## ATPB – ATP synthase subunit beta, mitochondrial in Zea mays

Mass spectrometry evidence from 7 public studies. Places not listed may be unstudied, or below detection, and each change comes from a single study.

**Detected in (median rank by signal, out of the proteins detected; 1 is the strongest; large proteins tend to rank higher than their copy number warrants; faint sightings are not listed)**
* leaf — rank 1 of 1400 (2 studies)
* root (Zea mays with Herbaspirillum seropedicae) — rank 3 of 1000 (1 study)
* root — rank 15 of 1000 (4 studies, 9 to 180)
* embryo — rank 80 of 1700 (1 study)
* callus — rank 160 of 1400 (1 study)

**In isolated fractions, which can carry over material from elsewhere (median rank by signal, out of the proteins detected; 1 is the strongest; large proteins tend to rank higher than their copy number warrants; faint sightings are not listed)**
* leaf, depleted of abundant proteins — rank 10 of 2100 (1 study)

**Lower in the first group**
* callus induced from mature embryo (one month) vs mature embryo — callus induced in culture from mature zygotic embryos of maize Tuxpeño VS-535 vs mature zygotic embryos of maize Tuxpeño VS-535 — 3x (n=3)
* drought (10 days) vs well-watered, in inbred B73 — RuBisCO-depleted leaf extracts of maize inbred B73 — 2.3x (n=3)
* PEG osmotic stress vs control in tolerant line — leaves of popcorn maize seedlings of the osmotic-tolerant inbred line 1824-2 — 6x (n=3)
* PEG osmotic stress vs control in sensitive line — leaves of popcorn maize seedlings of the osmotic-sensitive inbred line 1877-3 — 14x (n=3)